## Chlorocebus sabaeus RNA polymerase I subunit A (POLR1A)

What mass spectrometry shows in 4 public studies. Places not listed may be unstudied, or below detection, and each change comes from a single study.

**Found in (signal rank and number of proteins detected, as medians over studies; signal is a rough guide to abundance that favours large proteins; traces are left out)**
• Vero E6 cells  #920 of 5100 (2 studies, 590 to 1200)
• Vero E6 cells (Chlorocebus sabaeus with Severe acute respiratory syndrome coronavirus 2)  #1400 of 4400 (3 studies, 350 to 2200)
• COS-7 cells  #2300 of 7900 (1 study)